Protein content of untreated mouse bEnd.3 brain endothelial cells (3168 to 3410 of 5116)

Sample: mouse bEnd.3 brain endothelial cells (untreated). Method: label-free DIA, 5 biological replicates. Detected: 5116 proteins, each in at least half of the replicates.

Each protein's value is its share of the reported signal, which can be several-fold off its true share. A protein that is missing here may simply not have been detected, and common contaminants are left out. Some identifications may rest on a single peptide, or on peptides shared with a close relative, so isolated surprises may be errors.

- Ahcyl1 S-adenosylhomocysteine hydrolase-like protein 1; 33 ppm
- Rcn1 Reticulocalbin-1; 33 ppm
- Htatsf1 17S U2 SnRNP complex component HTATSF1; 33 ppm
- Unc119b Protein unc-119 homolog B; 32 ppm
- Uck2 Uridine-cytidine kinase 2; 32 ppm
- Sel1l Protein sel-1 homolog 1; 32 ppm
- Slc30a7 Zinc transporter 7; 32 ppm
- Bnip1 Vesicle transport protein SEC20; 32 ppm
- Prex2 Phosphatidylinositol 3,4,5-trisphosphate-dependent Rac exchanger 2 protein; 32 ppm
- Cdk11b Cyclin-dependent kinase 11B; 32 ppm
- Ccdc85b Coiled-coil domain-containing protein 85B; 32 ppm
- Mix23 Protein MIX23; 32 ppm
- Ascc2 Activating signal cointegrator 1 complex subunit 2; 32 ppm
- Magt1 Dolichyl-diphosphooligosaccharide--protein glycosyltransferase subunit MAGT1; 32 ppm
- Mrpl43 Large ribosomal subunit protein mL43; 32 ppm
- Nudcd1 NudC domain-containing protein 1; 32 ppm
- Thada tRNA (32-2'-O)-methyltransferase regulator THADA; 32 ppm
- Smarce1 SWI/SNF-related matrix-associated actin-dependent regulator of chromatin subfamily E member 1; 32 ppm
- Bnip2 BCL2/adenovirus E1B 19 kDa protein-interacting protein 2; 32 ppm
- Rbm15 RNA-binding protein 15; 32 ppm
- Lama5 Laminin subunit alpha-5; 32 ppm
- Polr2e DNA-directed RNA polymerases I, II, and III subunit RPABC1; 32 ppm
- Polr2c DNA-directed RNA polymerase II subunit RPB3; 32 ppm
- Adgre5 Adhesion G protein-coupled receptor E5; 32 ppm
- Nit1 Deaminated glutathione amidase; 32 ppm
- Nckipsd NCK-interacting protein with SH3 domain; 32 ppm
- Dtx3l E3 ubiquitin-protein ligase DTX3L; 32 ppm
- Slc33a1 Acetyl-coenzyme A transporter 1; 32 ppm
- Arid1b AT-rich interactive domain-containing protein 1B; 32 ppm
- Trrap Transformation/transcription domain-associated protein; 32 ppm
- Qsox2 Sulfhydryl oxidase 2; 32 ppm
- Mrps22 Small ribosomal subunit protein mS22; 32 ppm
- Acsf3 Malonate--CoA ligase ACSF3, mitochondrial; 32 ppm
- Ccdc93 Coiled-coil domain-containing protein 93; 32 ppm
- Snx33 Sorting nexin-33; 32 ppm
- Dpcd Protein DPCD; 32 ppm
- Pum2 Pumilio homolog 2; 32 ppm
- Tspan14 Tetraspanin-14; 32 ppm
- Mki67 Proliferation marker protein Ki-67; 32 ppm
- Foxo1 Forkhead box protein O1; 32 ppm
- Pkd1l2 Polycystin-1-like protein 2; 32 ppm
- Plpp2 Phospholipid phosphatase 2; 32 ppm
- Serpinb8 Serpin B8; 32 ppm
- Urb1 Nucleolar pre-ribosomal-associated protein 1; 32 ppm
- Gdpd1 Lysophospholipase D GDPD1; 32 ppm
- Naa40 N-alpha-acetyltransferase 40; 32 ppm
- Aida Axin interactor, dorsalization-associated protein; 32 ppm
- Epn1 Epsin-1; 32 ppm
- Rpp30 Ribonuclease P protein subunit p30; 32 ppm
- Parg Poly(ADP-ribose) glycohydrolase; 32 ppm
- Oga Protein O-GlcNAcase; 32 ppm
- Naprt Nicotinate phosphoribosyltransferase; 32 ppm
- Dnajb6 DnaJ homolog subfamily B member 6; 32 ppm
- Pten Phosphatidylinositol 3,4,5-trisphosphate 3-phosphatase and dual-specificity protein phosphatase PTEN; 32 ppm
- Hsdl2 Hydroxysteroid dehydrogenase-like protein 2; 32 ppm
- Uevld Ubiquitin-conjugating enzyme E2 variant 3; 32 ppm
- Erbin Erbin; 32 ppm
- Prune1 Exopolyphosphatase PRUNE1; 32 ppm
- Map4k5 Mitogen-activated protein kinase kinase kinase kinase 5; 32 ppm
- Slc35b2 Adenosine 3'-phospho 5'-phosphosulfate transporter 1; 32 ppm
- Gatd1 Glutamine amidotransferase-like class 1 domain-containing protein 1; 32 ppm
- Anapc2 Anaphase-promoting complex subunit 2; 31 ppm
- Ak1 Adenylate kinase isoenzyme 1; 31 ppm
- Ubqln4 Ubiquilin-4; 31 ppm
- Tor2a Torsin-2A; 31 ppm
- Ndufs6 NADH dehydrogenase [ubiquinone] iron-sulfur protein 6, mitochondrial; 31 ppm
- Nudt4 Diphosphoinositol polyphosphate phosphohydrolase 2; 31 ppm
- B2m Beta-2-microglobulin; 31 ppm
- Slc35b1 Solute carrier family 35 member B1; 31 ppm
- Nol9 Polynucleotide 5'-hydroxyl-kinase NOL9; 31 ppm
- Eefsec Selenocysteine-specific elongation factor; 31 ppm
- Tmed1 Transmembrane emp24 domain-containing protein 1; 31 ppm
- Pnn Pinin; 31 ppm
- Mrpl1 Large ribosomal subunit protein uL1m; 31 ppm
- Yif1b Protein YIF1B; 31 ppm
- Sacs Sacsin; 31 ppm
- Tmbim6 Bax inhibitor 1; 31 ppm
- Lpcat4 Lysophospholipid acyltransferase LPCAT4; 31 ppm
- Vps37c Vacuolar protein sorting-associated protein 37C; 31 ppm
- Ppp6r2 Serine/threonine-protein phosphatase 6 regulatory subunit 2; 31 ppm
- Aplp2 Amyloid beta precursor like protein 2; 31 ppm
- Stambp STAM-binding protein; 31 ppm
- Mtnd1 NADH-ubiquinone oxidoreductase chain 1; 31 ppm
- Tarbp2 RISC-loading complex subunit TARBP2; 31 ppm
- Mtmr10 Myotubularin-related protein 10; 31 ppm
- Sphk2 Sphingosine kinase 2; 31 ppm
- Parp4 Protein mono-ADP-ribosyltransferase PARP4; 31 ppm
- Ints3 Integrator complex subunit 3; 31 ppm
- Tmed3 Transmembrane emp24 domain-containing protein 3; 31 ppm
- Mecp2 Methyl-CpG-binding protein 2; 31 ppm
- Atg4b Cysteine protease ATG4B; 31 ppm
- Dguok Deoxyguanosine kinase, mitochondrial; 31 ppm
- Mycbp c-Myc-binding protein; 31 ppm
- Papola Poly(A) polymerase alpha; 31 ppm
- Srp19 Signal recognition particle 19 kDa protein; 31 ppm
- Lamtor2 Ragulator complex protein LAMTOR2; 31 ppm
- Mkln1 Muskelin; 31 ppm
- Stxbp3 Syntaxin-binding protein 3; 31 ppm
- Prc1 Protein regulator of cytokinesis 1; 31 ppm
- Mindy1 Ubiquitin carboxyl-terminal hydrolase MINDY-1; 31 ppm
- Gimap1 GTPase IMAP family member 1; 31 ppm
- Med4 Mediator of RNA polymerase II transcription subunit 4; 31 ppm
- Cwc27 Spliceosome-associated protein CWC27 homolog; 31 ppm
- Cog1 Conserved oligomeric Golgi complex subunit 1; 31 ppm
- Deptor DEP domain-containing mTOR-interacting protein; 31 ppm
- Rab9a Ras-related protein Rab-9A; 31 ppm
- Nvl Nuclear valosin-containing protein-like; 31 ppm
- Znf622 Cytoplasmic 60S subunit biogenesis factor ZNF622; 31 ppm
- Gtf2a1 Transcription initiation factor IIA subunit 1; 31 ppm
- Fbxo6 F-box only protein 6; 31 ppm
- Ext2 Exostosin-2; 31 ppm
- Rap2c Ras-related protein Rap-2c; 31 ppm
- Baz2a Bromodomain adjacent to zinc finger domain protein 2A; 31 ppm
- Wwc2 Protein WWC2; 31 ppm
- Naa30 N-alpha-acetyltransferase 30; 31 ppm
- Lrch3 DISP complex protein LRCH3; 31 ppm
- C3 Complement C3; 31 ppm
- Tubgcp2 Gamma-tubulin complex component 2; 31 ppm
- Tigar Fructose-2,6-bisphosphatase TIGAR; 31 ppm
- Psmb10 Proteasome subunit beta type-10; 30 ppm
- Mrpl48 Large ribosomal subunit protein mL48; 30 ppm
- Hdhd5 Haloacid dehalogenase-like hydrolase domain-containing 5; 30 ppm
- Nelfa Negative elongation factor A; 30 ppm
- Vamp7 Vesicle-associated membrane protein 7; 30 ppm
- Lancl2 LanC-like protein 2; 30 ppm
- Slc7a1 High affinity cationic amino acid transporter 1; 30 ppm
- Mrpl22 Large ribosomal subunit protein uL22m; 30 ppm
- Mapk8 Mitogen-activated protein kinase 8; 30 ppm
- Ptgr2 Prostaglandin reductase 2; 30 ppm
- Hddc3 Guanosine-3',5'-bis(diphosphate) 3'-pyrophosphohydrolase MESH1; 30 ppm
- Pbk Lymphokine-activated killer T-cell-originated protein kinase; 30 ppm
- Tp53bp1 TP53-binding protein 1; 30 ppm
- Riox2 Ribosomal oxygenase 2; 30 ppm
- Ndufa12 NADH dehydrogenase [ubiquinone] 1 alpha subcomplex subunit 12; 30 ppm
- Snrpb2 U2 small nuclear ribonucleoprotein B''; 30 ppm
- Akap8 A-kinase anchor protein 8; 30 ppm
- Itsn1 Intersectin-1; 30 ppm
- Dipk1a Divergent protein kinase domain 1A; 30 ppm
- Lsm2 U6 snRNA-associated Sm-like protein LSm2; 30 ppm
- Fkbp11 Peptidyl-prolyl cis-trans isomerase FKBP11; 30 ppm
- Usp25 Ubiquitin carboxyl-terminal hydrolase 25; 30 ppm
- Parp12 Protein mono-ADP-ribosyltransferase PARP12; 30 ppm
- Gstk1 Glutathione S-transferase kappa 1; 30 ppm
- Cdk7 Cyclin-dependent kinase 7; 30 ppm
- Rnf7 RING-box protein 2; 30 ppm
- Tatdn3 Putative deoxyribonuclease TATDN3; 30 ppm
- Ylpm1 YLP motif-containing protein 1; 30 ppm
- Ccnd2 G1/S-specific cyclin-D2; 30 ppm
- Fibp Acidic fibroblast growth factor intracellular-binding protein; 30 ppm
- Luzp1 Leucine zipper protein 1; 30 ppm
- Dph5 Diphthine methyl ester synthase; 30 ppm
- Fam107b Protein FAM107B; 30 ppm
- Pdzd8 PDZ domain-containing protein 8; 30 ppm
- Adck1 AarF domain-containing protein kinase 1; 30 ppm
- Btd Biotinidase; 30 ppm
- Anln Anillin; 30 ppm
- Cfap36 Cilia- and flagella-associated protein 36; 30 ppm
- Ubxn6 UBX domain-containing protein 6; 30 ppm
- Trappc6b Trafficking protein particle complex subunit 6B; 30 ppm
- Fbxo30 F-box only protein 30; 30 ppm
- Bag1 BAG family molecular chaperone regulator 1; 30 ppm
- Stk38l Serine/threonine-protein kinase 38-like; 30 ppm
- Pigt GPI-anchor transamidase component PIGT; 30 ppm
- Golim4 Golgi integral membrane protein 4; 30 ppm
- Tnfaip2 Tumor necrosis factor alpha-induced protein 2; 30 ppm
- Washc1 WASH complex subunit 1; 30 ppm
- Lsm14b Protein LSM14 homolog B; 30 ppm
- Atp6v0a1 V-type proton ATPase 116 kDa subunit a 1; 30 ppm
- Heatr6 HEAT repeat-containing protein 6; 30 ppm
- Cdkn2c Cyclin-dependent kinase 4 inhibitor C; 30 ppm
- Cdr2l Cerebellar degeneration-related protein 2-like; 30 ppm
- Eloa Elongin-A; 30 ppm
- Thoc5 THO complex subunit 5 homolog; 29 ppm
- Setd2 Histone-lysine N-methyltransferase SETD2; 29 ppm
- Dpagt1 UDP-N-acetylglucosamine--dolichyl-phosphate N-acetylglucosaminephosphotransferase; 29 ppm
- Rce1 CAAX prenyl protease 2; 29 ppm
- Mea1 Male-enhanced antigen 1; 29 ppm
- Mta3 Metastasis-associated protein MTA3; 29 ppm
- Tbrg4 FAST kinase domain-containing protein 4; 29 ppm
- Mlec Malectin; 29 ppm
- Sts Steryl-sulfatase; 29 ppm
- Hsd3b7 3 beta-hydroxysteroid dehydrogenase type 7; 29 ppm
- Mvb12a Multivesicular body subunit 12A; 29 ppm
- Dffa DNA fragmentation factor subunit alpha; 29 ppm
- Osbpl1a Oxysterol-binding protein-related protein 1; 29 ppm
- Orai1 Calcium release-activated calcium channel protein 1; 29 ppm
- Mccc1 Methylcrotonoyl-CoA carboxylase subunit alpha, mitochondrial; 29 ppm
- Poglut2 Protein O-glucosyltransferase 2; 29 ppm
- Fndc3b Fibronectin type III domain-containing protein 3B; 29 ppm
- Nid1 Nidogen-1; 29 ppm
- Tbpl1 TATA box-binding protein-like 1; 29 ppm
- Ddx3y ATP-dependent RNA helicase DDX3Y; 29 ppm
- Stx17 Syntaxin-17; 29 ppm
- Prkd3 Serine/threonine-protein kinase D3; 29 ppm
- Pip4p2 Type 2 phosphatidylinositol 4,5-bisphosphate 4-phosphatase; 29 ppm
- Chmp1a Charged multivesicular body protein 1a; 29 ppm
- Rpap3 RNA polymerase II-associated protein 3; 29 ppm
- Card19 Caspase recruitment domain-containing protein 19; 29 ppm
- Ipo8 Importin-8; 29 ppm
- Trip13 Pachytene checkpoint protein 2 homolog; 29 ppm
- Thumpd3 tRNA (guanine(6)-N(2))-methyltransferase THUMP3; 29 ppm
- Commd9 COMM domain-containing protein 9; 29 ppm
- Vps50 Syndetin; 29 ppm
- Rpf2 Ribosome production factor 2 homolog; 29 ppm
- Micos10 MICOS complex subunit Mic10; 29 ppm
- Tssc4 U5 small nuclear ribonucleoprotein TSSC4; 29 ppm
- Cog6 Conserved oligomeric Golgi complex subunit 6; 29 ppm
- Plcb1 1-phosphatidylinositol 4,5-bisphosphate phosphodiesterase beta-1; 29 ppm
- Map3k11 Mitogen-activated protein kinase kinase kinase 11; 29 ppm
- Lactb Serine beta-lactamase-like protein LACTB, mitochondrial; 29 ppm
- Ndufaf2 NADH dehydrogenase [ubiquinone] 1 alpha subcomplex assembly factor 2; 29 ppm
- Ndufa11 NADH dehydrogenase [ubiquinone] 1 alpha subcomplex subunit 11; 29 ppm
- Ndufab1 Acyl carrier protein, mitochondrial; 29 ppm
- Fkbp5 Peptidyl-prolyl cis-trans isomerase FKBP5; 29 ppm
- Lrrc8c Volume-regulated anion channel subunit LRRC8C; 29 ppm
- Rnmt mRNA cap guanine-N(7) methyltransferase; 29 ppm
- Ccn1 CCN family member 1; 29 ppm
- Pde2a cGMP-dependent 3',5'-cyclic phosphodiesterase; 29 ppm
- Dars2 Aspartate--tRNA ligase, mitochondrial; 29 ppm
- Pdcd2l Programmed cell death protein 2-like; 29 ppm
- Pdcd11 Protein RRP5 homolog; 29 ppm
- Brat1 Integrator complex assembly factor BRAT1; 29 ppm
- Rpl37 Large ribosomal subunit protein eL37; 29 ppm
- Abhd6 Monoacylglycerol lipase ABHD6; 29 ppm
- Armc1 Armadillo repeat-containing protein 1; 29 ppm
- Ak5 Adenylate kinase isoenzyme 5; 29 ppm
- Vsig10 V-set and immunoglobulin domain-containing protein 10; 29 ppm
- Ppp2r5b Serine/threonine-protein phosphatase 2A 56 kDa regulatory subunit beta isoform; 29 ppm
- Rtf1 RNA polymerase-associated protein RTF1 homolog; 29 ppm
- Dnajc24 DnaJ homolog subfamily C member 24; 28 ppm
- Gtf2b Transcription initiation factor IIB; 28 ppm
- Scamp1 Secretory carrier-associated membrane protein 1; 28 ppm
- Plin2 Perilipin-2; 28 ppm
- Dlgap4 Disks large-associated protein 4; 28 ppm
- Ssu72 RNA polymerase II subunit A C-terminal domain phosphatase SSU72; 28 ppm
- Gchfr GTP cyclohydrolase 1 feedback regulatory protein; 28 ppm
- Efr3a Protein EFR3 homolog A; 28 ppm
- Mrpl45 Large ribosomal subunit protein mL45; 28 ppm
- Vrk3 Serine/threonine-protein kinase VRK3; 28 ppm
- Ppil4 Peptidyl-prolyl cis-trans isomerase-like 4; 28 ppm
- Ralbp1 RalA-binding protein 1; 28 ppm
- Galnt4 Polypeptide N-acetylgalactosaminyltransferase 4; 28 ppm
- Ptpre Receptor-type tyrosine-protein phosphatase epsilon; 28 ppm